## Fjoh_0889 Candidate bifunctional family GT51 beta-glycosyltransferase/PBP transpeptidase (Candidate murein polymerase) Glycosyltransferase family 51 in Flavobacterium johnsoniae [A5FLJ8]

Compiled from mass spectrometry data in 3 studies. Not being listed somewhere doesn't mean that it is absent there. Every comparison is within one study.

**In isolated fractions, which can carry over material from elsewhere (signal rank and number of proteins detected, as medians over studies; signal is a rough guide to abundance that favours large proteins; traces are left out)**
cultured cells, membranes: rank 140 of 1700 (2 studies, 83 to 200)
cultured cells, soluble fraction: rank 300 of 2400 (1 study)
cultured cells, culture medium: rank 280 of 1200 (1 study)
cultured cells, outer membrane: rank 530 of 1800 (1 study)